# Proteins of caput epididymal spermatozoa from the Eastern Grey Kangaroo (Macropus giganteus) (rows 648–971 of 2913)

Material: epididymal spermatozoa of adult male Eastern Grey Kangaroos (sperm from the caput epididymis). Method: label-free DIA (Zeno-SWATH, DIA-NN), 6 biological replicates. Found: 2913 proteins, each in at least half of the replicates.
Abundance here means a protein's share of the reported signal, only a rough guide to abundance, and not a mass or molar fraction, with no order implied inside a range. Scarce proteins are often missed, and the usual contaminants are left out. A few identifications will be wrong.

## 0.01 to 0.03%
- A0A4X2K303 (Dynamin-type G domain-containing protein) from Vombatus ursinus
- A0A4X2K4P6 (Outer mitochondrial membrane lipid metabolism regulator OPA3) from Vombatus ursinus
- A0A4X2KDX6 (Centromere protein V) from Vombatus ursinus
- A0A4X2KYF7 (Fructose-bisphosphate aldolase) from Vombatus ursinus
- A0A4X2L789 (MYC binding protein) from Vombatus ursinus
- A0A4X2LRV2 (Carnitine O-palmitoyltransferase 2, mitochondrial) from Vombatus ursinus
- A0A4X2M7W6 (NADH dehydrogenase [ubiquinone] 1 alpha subcomplex subunit 7) from Vombatus ursinus
- ABCB8 (Mitochondrial potassium channel ATP-binding subunit) from Phascolarctos cinereus
- ACAD8 (Isobutyryl-CoA dehydrogenase, mitochondrial) from Vombatus ursinus
- ACADL (Long-chain specific acyl-CoA dehydrogenase, mitochondrial) from Vombatus ursinus
- ACADSB (Short/branched chain specific acyl-CoA dehydrogenase, mitochondrial) from Vombatus ursinus
- ACAT2 (Acetyl-CoA acetyltransferase, cytosolic) from Phascolarctos cinereus
- ACLY (ATP-citrate synthase) from Vombatus ursinus
- ACOT7 (palmitoyl-CoA hydrolase) from Phascolarctos cinereus
- ACPP (acid phosphatase) from Phascolarctos cinereus
- ACSBG2 (Long-chain-fatty-acid--CoA ligase ACSBG2) from Phascolarctos cinereus
- ACSM5 (medium-chain acyl-CoA ligase) from Phascolarctos cinereus
- ACTR2 (Actin-related protein 2) from Phascolarctos cinereus
- AGPAT3 (Phospholipid/glycerol acyltransferase domain-containing protein) from Vombatus ursinus
- AGR2 (Anterior gradient protein 2 homolog) from Phascolarctos cinereus
- AHCYL1 (Adenosylhomocysteinase) from Phascolarctos cinereus
- AHNAK (LOW QUALITY PROTEIN: neuroblast differentiation-associated protein AHNAK) from Phascolarctos cinereus
- AIFM1 (Apoptosis-inducing factor 1, mitochondrial) from Phascolarctos cinereus
- AK2 (Adenylate kinase 2, mitochondrial) from Phascolarctos cinereus
- AKR1A1 (Aldo-keto reductase family 1 member A1) from Vombatus ursinus
- ALDH18A1 (Delta-1-pyrroline-5-carboxylate synthase) from Vombatus ursinus
- ALDOC (Fructose-bisphosphate aldolase) from Vombatus ursinus
- ANXA1 (Annexin) from Vombatus ursinus
- ANXA1 (Annexin) from Phascolarctos cinereus
- ANXA5 (Annexin) from Vombatus ursinus
- ANXA6 (Annexin) from Phascolarctos cinereus
- AP1B1 (Adaptor related protein complex 1 subunit beta 1) from Vombatus ursinus
- AP2M1 (AP-2 complex subunit mu) from Vombatus ursinus
- APOA1 (Apolipoprotein A-I) from Phascolarctos cinereus
- ARCN1 (Coatomer subunit delta) from Phascolarctos cinereus
- ARF6 (ADP-ribosylation factor 6) from Vombatus ursinus
- ARL3 (ADP-ribosylation factor-like protein 3) from Vombatus ursinus
- ARL8A (ARF like GTPase 8A) from Vombatus ursinus
- ARL8B (ADP-ribosylation factor-like protein 8B) from Vombatus ursinus
- ARMC12 (Armadillo repeat-containing protein 12) from Phascolarctos cinereus
- ARPC1A (Actin-related protein 2/3 complex subunit) from Phascolarctos cinereus
- ARPC2 (Arp2/3 complex 34 kDa subunit) from Vombatus ursinus
- ARPC3 (Actin-related protein 2/3 complex subunit 3) from Vombatus ursinus
- ATP6V1B2 (Vacuolar proton pump subunit B) from Vombatus ursinus
- ATP6V1E1 (ATPase H+ transporting V1 subunit E1) from Vombatus ursinus
- BAG6 (Large proline-rich protein BAG6) from Phascolarctos cinereus
- BDH1 (D-beta-hydroxybutyrate dehydrogenase, mitochondrial) from Vombatus ursinus
- BPHL (Valacyclovir hydrolase) from Phascolarctos cinereus
- C2CD6 (Amyotrophic lateral sclerosis 2 chromosomal region candidate gene 11 protein isoform X1) from Phascolarctos cinereus
- CALU (Calumenin) from Phascolarctos cinereus
- CAPN6 (Calpain 6) from Vombatus ursinus
- CAPNS1 (Calpain small subunit 1 isoform X1) from Phascolarctos cinereus
- CAPZA2 (F-actin-capping protein subunit alpha) from Vombatus ursinus
- CAVIN1 (Caveolae associated protein 1) from Vombatus ursinus
- CCDC81 (Coiled-coil domain containing 81) from Vombatus ursinus
- CCT8L2 (T-complex protein 1 subunit theta-like 2) from Phascolarctos cinereus
- CDC42BPB (Serine/threonine-protein kinase MRCK beta) from Vombatus ursinus
- CFAP52 (Cilia- and flagella-associated protein 52) from Phascolarctos cinereus
- CFAP77 (Cilia and flagella associated protein 77) from Vombatus ursinus
- CHKB (Ethanolamine kinase) from Phascolarctos cinereus
- CLDN1 (Claudin) from Vombatus ursinus
- COII (Cytochrome c oxidase subunit 2) from Vombatus ursinus
- COL14A1 (Collagen alpha-1(XIV) chain) from Vombatus ursinus
- COPB1 (Coatomer subunit beta) from Vombatus ursinus
- COPG1 (Coatomer subunit gamma) from Vombatus ursinus
- COTL1 (Coactosin-like protein) from Vombatus ursinus
- CRELD2 (protein disulfide-isomerase) from Phascolarctos cinereus
- CSRP1 (Cysteine and glycine-rich protein 1) from Phascolarctos cinereus
- CTNNA1 (Catenin alpha-1) from Phascolarctos cinereus
- CTSB (Cathepsin B) from Vombatus ursinus
- CTSD (Cathepsin D) from Vombatus ursinus
- CUL2 (Cullin-2) from Vombatus ursinus
- CYB5R3 (NADH-cytochrome b5 reductase) from Vombatus ursinus
- DBI (Acyl-CoA-binding protein) from Vombatus ursinus
- DBT (Dihydrolipoamide acetyltransferase component of pyruvate dehydrogenase complex) from Vombatus ursinus
- DDB1 (DNA damage-binding protein 1) from Vombatus ursinus
- DDT (D-dopachrome decarboxylase) from Phascolarctos cinereus
- DDX39A (RNA helicase) from Vombatus ursinus
- DDX39B (RNA helicase) from Vombatus ursinus
- DDX3X (RNA helicase) from Phascolarctos cinereus
- DES (Desmin) from Phascolarctos cinereus
- DLAT (Acetyltransferase component of pyruvate dehydrogenase complex) from Vombatus ursinus
- DMAC2L (Distal membrane arm assembly component 2 like) from Vombatus ursinus
- DNAH2 (Dynein axonemal heavy chain 2) from Vombatus ursinus
- DNAJB1 (DnaJ homolog subfamily B member 1 isoform X1) from Phascolarctos cinereus
- DNALI1 (Axonemal dynein light intermediate polypeptide 1) from Phascolarctos cinereus
- DOP1B (DOP1 leucine zipper like protein B) from Vombatus ursinus
- DPP3 (Dipeptidyl peptidase 3) from Vombatus ursinus
- DPYSL2 (Dihydropyrimidinase-related protein 2) from Vombatus ursinus
- EHD1 (EH domain-containing protein 1) from Phascolarctos cinereus
- EIF3B (Eukaryotic translation initiation factor 3 subunit B) from Vombatus ursinus
- EIF3C (Eukaryotic translation initiation factor 3 subunit C) from Vombatus ursinus
- EML1 (EMAP like 1) from Vombatus ursinus
- ENKUR (Enkurin isoform X2) from Phascolarctos cinereus
- EPCAM (Epithelial cell adhesion molecule) from Phascolarctos cinereus
- EZR (LOW QUALITY PROTEIN: ezrin) from Phascolarctos cinereus
- FAM162A (Protein FAM162A) from Vombatus ursinus
- FAM166A (Protein FAM166A isoform X2) from Phascolarctos cinereus
- FARSB (Phenylalanine--tRNA ligase beta subunit) from Phascolarctos cinereus
- FGA (Fibrinogen alpha chain) from Phascolarctos cinereus
- FGB (Fibrinogen beta chain) from Phascolarctos cinereus
- FGB (Fibrinogen beta chain) from Vombatus ursinus
- FGG (Fibrinogen gamma chain) from Vombatus ursinus
- FKBP5 (peptidylprolyl isomerase) from Vombatus ursinus
- FUCA2 (Alpha-L-fucosidase) from Vombatus ursinus
- G6PD (Glucose-6-phosphate 1-dehydrogenase) from Phascolarctos cinereus
- GBA (Glucosylceramidase) from Phascolarctos cinereus
- GCNT2 (Glucosaminyl (N-acetyl) transferase 2 (I blood group)) from Vombatus ursinus
- GLG1 (Golgi apparatus protein 1) from Vombatus ursinus
- GNAI2 (Guanine nucleotide-binding protein G(i) subunit alpha-2) from Vombatus ursinus
- GNPDA2 (Glucosamine-6-phosphate isomerase) from Vombatus ursinus
- GNS (N-acetylglucosamine-6-sulfatase) from Vombatus ursinus
- GORASP2 (Golgi reassembly stacking protein 2) from Vombatus ursinus
- GPT (alanine transaminase) from Phascolarctos cinereus
- GSR (Glutathione reductase) from Phascolarctos cinereus
- HDGF (Heparin binding growth factor) from Vombatus ursinus
- HK1 (hexokinase) from Phascolarctos cinereus
- HMGB3 (High mobility group protein B3) from Phascolarctos cinereus
- HNRNPA1 (Heterogeneous nuclear ribonucleoprotein A1 isoform X2) from Phascolarctos cinereus
- HNRNPDL (Heterogeneous nuclear ribonucleoprotein D-like) from Phascolarctos cinereus
- HNRNPL (Heteroous nuclear ribonucleoprotein L) from Vombatus ursinus
- HNRNPR (Heteroous nuclear ribonucleoprotein R) from Vombatus ursinus
- HNRNPU (Heterogeneous nuclear ribonucleoprotein U) from Phascolarctos cinereus
- HSDL2 (Hydroxysteroid dehydrogenase-like protein 2) from Vombatus ursinus
- HTRA2 (Serine protease HTRA2, mitochondrial) from Vombatus ursinus
- IAH1 (Isoamyl acetate-hydrolyzing esterase 1 homolog) from Vombatus ursinus
- IDH1 (Isocitrate dehydrogenase [NADP]) from Vombatus ursinus
- IDH3B (Isocitrate dehydrogenase [NAD] subunit, mitochondrial) from Phascolarctos cinereus
- IMMT (MICOS complex subunit MIC60) from Vombatus ursinus
- ISCA1 (Iron-sulfur cluster assembly 1 homolog, mitochondrial) from Vombatus ursinus
- ISYNA1 (Inositol-3-phosphate synthase 1) from Vombatus ursinus
- ITM2B (Integral membrane protein 2) from Vombatus ursinus
- IVD (Isovaleryl-CoA dehydrogenase, mitochondrial) from Phascolarctos cinereus
- KLHL10 (Kelch-like protein 10) from Phascolarctos cinereus
- KPNB1 (Importin subunit beta-1) from Vombatus ursinus
- KRT19 (Keratin, type I cytoskeletal 19) from Phascolarctos cinereus
- LETM1 (Mitochondrial proton/calcium exchanger protein) from Vombatus ursinus
- LGALS3 (Galectin) from Phascolarctos cinereus
- LOC110191997 (LOW QUALITY PROTEIN: N-acetyllactosaminide beta-1,6-N-acetylglucosaminyl-transferase-like) from Phascolarctos cinereus
- LOC110192402 (Lysine--tRNA ligase) from Phascolarctos cinereus
- LOC110193529 (medium-chain acyl-CoA ligase) from Phascolarctos cinereus
- LOC110197440 (Retinol dehydrogenase 8-like) from Phascolarctos cinereus
- LOC110197514 (Histone H2A) from Phascolarctos cinereus
- LOC110198361 (Filaggrin-2-like) from Phascolarctos cinereus
- LOC110199033 (Sodium-coupled neutral amino acid transporter 1-like) from Phascolarctos cinereus
- LOC110202102 (Acrosin) from Phascolarctos cinereus
- LOC110208348 (Prostaglandin reductase 2) from Phascolarctos cinereus
- LOC110212727 (Inosine-uridine preferring nucleoside hydrolase-like) from Phascolarctos cinereus
- LOC110213729 (Pentraxin fusion protein-like) from Phascolarctos cinereus
- LOC110216678 (26S proteasome non-ATPase regulatory subunit 4) from Phascolarctos cinereus
- LOC110220251 (LOW QUALITY PROTEIN: interferon-inducible GTPase 5-like) from Phascolarctos cinereus
- LOC110220559 (Uncharacterized protein LOC110220559) from Phascolarctos cinereus
- LOC110223057 (S-(hydroxymethyl)glutathione dehydrogenase) from Phascolarctos cinereus
- LOC114029688 (IF rod domain-containing protein) from Vombatus ursinus
- LOC114032246 (Proline dehydrogenase) from Vombatus ursinus
- LOC114034326 (Cytochrome c oxidase subunit 6C) from Vombatus ursinus
- LOC114038898 (Polypeptide N-acetylgalactosaminyltransferase) from Vombatus ursinus
- LOC114040494 (Spermatogenesis-associated protein 20) from Vombatus ursinus
- LOC114053410 (Mitochondrial nucleoid factor 1) from Vombatus ursinus
- LONP1 (Lon protease homolog, mitochondrial) from Vombatus ursinus
- LRRC59 (Leucine-rich repeat-containing protein 59) from Vombatus ursinus
- LTA4H (Leukotriene A(4) hydrolase) from Vombatus ursinus
- M6PR (Cation-dependent mannose-6-phosphate receptor) from Vombatus ursinus
- MAN2B1 (Alpha-mannosidase) from Vombatus ursinus
- MAN2C1 (alpha-mannosidase) from Phascolarctos cinereus
- MARCHF5 (E3 ubiquitin-protein ligase MARCHF5) from Vombatus ursinus
- MAT2A (S-adenosylmethionine synthase) from Vombatus ursinus
- MDH2 (Malate dehydrogenase) from Phascolarctos cinereus
- MESD (LRP chaperone MESD) from Vombatus ursinus
- MPC1L (Mitochondrial pyruvate carrier) from Phascolarctos cinereus
- MPC2 (Mitochondrial pyruvate carrier) from Vombatus ursinus
- MROH2B (Maestro heat-like repeat-containing protein family member 2B isoform X1) from Phascolarctos cinereus
- MS4A5 (Membrane-spanning 4-domains subfamily A member 5) from Phascolarctos cinereus
- MSTO1 (Protein misato homolog 1) from Vombatus ursinus
- MTHFD1 (C-1-tetrahydrofolate synthase, cytoplasmic) from Phascolarctos cinereus
- MTX1 (Metaxin) from Vombatus ursinus
- MYL12B (Myosin regulatory light chain 12B) from Phascolarctos cinereus
- NAAA (N-acylethanolamine-hydrolyzing acid amidase) from Phascolarctos cinereus
- NANS (N-acetylneuraminate-9-phosphate synthase) from Vombatus ursinus
- NAPEPLD (N-acyl-phosphatidylethanolamine-hydrolyzing phospholipase D) from Phascolarctos cinereus
- NCEH1 (Neutral cholesterol ester hydrolase 1) from Phascolarctos cinereus
- NCL (Nucleolin) from Phascolarctos cinereus
- NDRG1 (Protein NDRG1 isoform X1) from Phascolarctos cinereus
- NDRG3 (NDRG family member 3) from Vombatus ursinus
- NDUFA11 (NADH dehydrogenase [ubiquinone] 1 alpha subcomplex subunit 11) from Phascolarctos cinereus
- NDUFA13 (NADH dehydrogenase [ubiquinone] 1 alpha subcomplex subunit 13) from Phascolarctos cinereus
- NDUFA6 (NADH dehydrogenase [ubiquinone] 1 alpha subcomplex subunit 6) from Phascolarctos cinereus
- NDUFAF5 (Arginine-hydroxylase NDUFAF5, mitochondrial) from Vombatus ursinus
- NDUFB10 (NADH dehydrogenase [ubiquinone] 1 beta subcomplex subunit 10) from Vombatus ursinus
- NDUFB6 (NADH dehydrogenase [ubiquinone] 1 beta subcomplex subunit 6) from Vombatus ursinus
- NDUFS5 (NADH dehydrogenase [ubiquinone] iron-sulfur protein 5) from Vombatus ursinus
- NDUFS6 (NADH dehydrogenase [ubiquinone] iron-sulfur protein 6, mitochondrial) from Phascolarctos cinereus
- NDUFS8 (NADH dehydrogenase [ubiquinone] iron-sulfur protein 8, mitochondrial) from Phascolarctos cinereus
- NPEPL1 (Aminopeptidase like 1) from Vombatus ursinus
- NPEPPS (Aminopeptidase) from Vombatus ursinus
- NPM1 (Nucleophosmin) from Phascolarctos cinereus
- NSF (Vesicle-fusing ATPase) from Vombatus ursinus
- NUDT16 (U8 snoRNA-decapping enzyme) from Phascolarctos cinereus
- OGDHL (2-oxoglutarate dehydrogenase-like, mitochondrial) from Vombatus ursinus
- OSTC (Oligosaccharyltransferase complex subunit) from Phascolarctos cinereus
- P4HA1 (Prolyl 4-hydroxylase subunit alpha-1) from Phascolarctos cinereus
- PA2G4 (Proliferation-associated protein 2G4) from Vombatus ursinus
- PABPC1 (Polyadenylate-binding protein) from Phascolarctos cinereus
- PACRG (Parkin coregulated gene protein isoform X2) from Phascolarctos cinereus
- PAM (Peptidyl-glycine alpha-amidating monooxygenase isoform X1) from Phascolarctos cinereus
- PCBP2 (LOW QUALITY PROTEIN: poly(RC)-binding protein 2) from Phascolarctos cinereus
- PCCA (Propionyl-CoA carboxylase alpha chain, mitochondrial) from Vombatus ursinus
- PCK2 (Phosphoenolpyruvate carboxykinase [GTP], mitochondrial) from Vombatus ursinus
- PCMT1 (Protein-L-isoaspartate O-methyltransferase) from Phascolarctos cinereus
- PCYOX1 (Prenylcysteine oxidase 1) from Phascolarctos cinereus
- PDCD5 (Programmed cell death protein 5) from Phascolarctos cinereus
- PDCD6IP (Programmed cell death 6-interacting protein) from Phascolarctos cinereus
- PDHX (Dihydrolipoamide acetyltransferase component of pyruvate dehydrogenase complex) from Vombatus ursinus
- PDIA5 (Protein disulfide-isomerase A5) from Vombatus ursinus
- PDK2 (Protein-serine/threonine kinase) from Phascolarctos cinereus
- PFKFB1 (6-phosphofructo-2-kinase/fructose-2, 6-bisphosphatase 1 isoform X1) from Phascolarctos cinereus
- PGM1 (Phosphoglucomutase-1) from Phascolarctos cinereus
- PGM2 (Phosphoglucomutase-2) from Phascolarctos cinereus
- PGRMC2 (Membrane-associated progesterone receptor component 2) from Phascolarctos cinereus
- PNP (Purine nucleoside phosphorylase) from Phascolarctos cinereus
- PPA1 (inorganic diphosphatase) from Phascolarctos cinereus
- PPEF1 (Serine/threonine-protein phosphatase with EF-hands) from Vombatus ursinus
- PPP1CB (Serine/threonine-protein phosphatase) from Vombatus ursinus
- PPP3CC (Serine/threonine-protein phosphatase) from Phascolarctos cinereus
- PREP (Prolyl endopeptidase) from Vombatus ursinus
- PRKAR1A (cAMP-dependent protein kinase type I-alpha regulatory subunit) from Vombatus ursinus
- PSAP (Prosaposin) from Vombatus ursinus
- PSMA3 (Proteasome subunit alpha type) from Vombatus ursinus
- PSMA5 (Proteasome subunit alpha type) from Vombatus ursinus
- PSMB2 (Proteasome subunit beta) from Phascolarctos cinereus
- PSMB3 (Proteasome subunit beta) from Vombatus ursinus
- PSMB5 (Proteasome subunit beta) from Vombatus ursinus
- PSMC1 (26S proteasome regulatory subunit 4) from Vombatus ursinus
- PSMC2 (26S proteasome regulatory subunit 7) from Vombatus ursinus
- PSMC6 (26S proteasome regulatory subunit 10B) from Vombatus ursinus
- PSMD1 (26S proteasome non-ATPase regulatory subunit 1) from Phascolarctos cinereus
- PSMD11 (26S proteasome non-ATPase regulatory subunit 11) from Phascolarctos cinereus
- PSMD14 (26S proteasome non-ATPase regulatory subunit 14) from Vombatus ursinus
- PSMD2 (26S proteasome non-ATPase regulatory subunit 2) from Vombatus ursinus
- PSMD3 (26S proteasome non-ATPase regulatory subunit 3) from Vombatus ursinus
- PTPA (Serine/threonine-protein phosphatase 2A activator) from Vombatus ursinus
- PTPA (Serine/threonine-protein phosphatase 2A activator) from Phascolarctos cinereus
- PYGB (Alpha-1,4 glucan phosphorylase) from Vombatus ursinus
- RAB14 (Ras-related protein Rab-14) from Phascolarctos cinereus
- RAB2A (Ras-related protein Rab-2A) from Phascolarctos cinereus
- RAB6A (RAB6A, member RAS onco family) from Vombatus ursinus
- RAD23B (UV excision repair protein RAD23) from Vombatus ursinus
- RALA (small monomeric GTPase) from Vombatus ursinus
- RBMX (RNA-binding motif protein, X chromosome isoform X2) from Phascolarctos cinereus
- RCN3 (Reticulocalbin-3) from Phascolarctos cinereus
- RDX (Radixin) from Phascolarctos cinereus
- RHEB (GTP-binding protein Rheb) from Vombatus ursinus
- RNH1 (Ribonuclease inhibitor) from Phascolarctos cinereus
- ROPN1L (Ropporin-1-like protein) from Phascolarctos cinereus
- RPL10 (60S ribosomal protein L10) from Phascolarctos cinereus
- RPL21 (Large ribosomal subunit protein eL21) from Phascolarctos cinereus
- RPL23 (Large ribosomal subunit protein uL14) from Vombatus ursinus
- RPL26 (60S ribosomal protein L26) from Phascolarctos cinereus
- RPL27A (Large ribosomal subunit protein uL15) from Phascolarctos cinereus
- RPL3 (Large ribosomal subunit protein uL3) from Vombatus ursinus
- RPL30 (Large ribosomal subunit protein eL30) from Phascolarctos cinereus
- RPL35 (Large ribosomal subunit protein uL29) from Phascolarctos cinereus
- RPS14 (Small ribosomal subunit protein uS11) from Phascolarctos cinereus
- RPS17 (Small ribosomal subunit protein eS17) from Phascolarctos cinereus
- RPS19 (Small ribosomal subunit protein eS19) from Phascolarctos cinereus
- RPS27L (40S ribosomal protein S27) from Phascolarctos cinereus
- RPS28 (Small ribosomal subunit protein eS28) from Phascolarctos cinereus
- RPS29 (Small ribosomal subunit protein uS14) from Phascolarctos cinereus
- RPS7 (40S ribosomal protein S7) from Vombatus ursinus
- RTCB (RNA-splicing ligase RtcB homolog) from Vombatus ursinus
- RTN4 (Reticulon) from Phascolarctos cinereus
- RTN4IP1 (NAD(P)H oxidoreductase RTN4IP1, mitochondrial) from Vombatus ursinus
- RUVBL1 (RuvB-like helicase) from Vombatus ursinus
- SAMM50 (Sorting and assembly machinery component 50 homolog) from Vombatus ursinus
- SBDS (Ribosome maturation protein SBDS) from Vombatus ursinus
- SEC31A (Protein transport protein Sec31A) from Vombatus ursinus
- SEC62 (Translocation protein SEC62) from Vombatus ursinus
- SEL1L (Protein sel-1 homolog 1) from Phascolarctos cinereus
- SEPT12 (Septin-12 isoform X1) from Phascolarctos cinereus
- SEPTIN8 (Septin) from Vombatus ursinus
- SET (SET nuclear proto-onco) from Vombatus ursinus
- SGTA (Small glutamine-rich tetratricopeptide repeat-containing protein alpha) from Phascolarctos cinereus
- SH3BGRL (SH3 domain-binding glutamic acid-rich-like protein) from Vombatus ursinus
- SKP1 (S-phase kinase-associated protein 1) from Vombatus ursinus
- SLC25A1 (Tricarboxylate transport protein, mitochondrial) from Vombatus ursinus
- SLC25A3 (Solute carrier family 25 member 3) from Vombatus ursinus
- SNX2 (Sorting nexin-2) from Vombatus ursinus
- SPARC (SPARC) from Vombatus ursinus
- SPATC1 (LOW QUALITY PROTEIN: speriolin) from Phascolarctos cinereus
- SPCS2 (Signal peptidase complex subunit 2) from Phascolarctos cinereus
- SPTAN1 (Spectrin alpha chain, non-erythrocytic 1) from Vombatus ursinus
- SRSF1 (Serine/arginine-rich splicing factor 1) from Vombatus ursinus
- SSR4 (Translocon-associated protein subunit delta) from Phascolarctos cinereus
- STIP1 (Stress-induced-phosphoprotein 1) from Phascolarctos cinereus
- STOM (Erythrocyte band 7 integral membrane protein isoform X1) from Phascolarctos cinereus
- STT3B (Dolichyl-diphosphooligosaccharide--protein glycosyltransferase subunit STT3B) from Phascolarctos cinereus
- SUCLG2 (Succinate--CoA ligase [GDP-forming] subunit beta, mitochondrial) from Vombatus ursinus
- SYPL1 (Synaptophysin-like protein 1 isoform X2) from Phascolarctos cinereus
- TAGLN (Transgelin) from Vombatus ursinus
- TAGLN2 (Transgelin) from Vombatus ursinus
- TEKT3 (Tektin) from Phascolarctos cinereus
- TEKT4 (Tektin) from Vombatus ursinus
- TLN1 (Talin 1) from Vombatus ursinus
- TM9SF1 (Transmembrane 9 superfamily member) from Vombatus ursinus
- TM9SF3 (Transmembrane 9 superfamily member) from Vombatus ursinus
- TMED3 (Transmembrane p24 trafficking protein 3) from Vombatus ursinus
- TMEM30A (Cell cycle control protein) from Phascolarctos cinereus
- TMEM33 (Transmembrane protein 33) from Vombatus ursinus
- TMLHE (Trimethyllysine dioxygenase, mitochondrial) from Phascolarctos cinereus
- TOE1 (Target of EGR1 protein 1) from Vombatus ursinus
- TOGARAM2 (TOG array regulator of axonemal microtubules 2) from Vombatus ursinus
- TPM1 (Tropomyosin 1) from Vombatus ursinus
- TSGA10 (Testis-specific gene 10 protein isoform X1) from Phascolarctos cinereus
- TSSK1B (non-specific serine/threonine protein kinase) from Vombatus ursinus
- UBE2V2 (Ubiquitin-conjugating enzyme E2 variant 2) from Phascolarctos cinereus
- UGGT1 (UDP-glucose ceramide glucosyltransferase-like 1) from Vombatus ursinus
- UQCC1 (Ubiquinol-cytochrome c reductase complex assembly factor 1) from Vombatus ursinus
- USO1 (General vesicular transport factor p115) from Vombatus ursinus
- USP14 (Ubiquitin carboxyl-terminal hydrolase) from Phascolarctos cinereus
- USP5 (Ubiquitin carboxyl-terminal hydrolase) from Phascolarctos cinereus
- USP50 (Ubiquitin carboxyl-terminal hydrolase 50) from Phascolarctos cinereus
- VKORC1 (vitamin-K-epoxide reductase (warfarin-sensitive)) from Phascolarctos cinereus
- WFS1 (Wolframin) from Vombatus ursinus
- XPO1 (Exportin-1) from Vombatus ursinus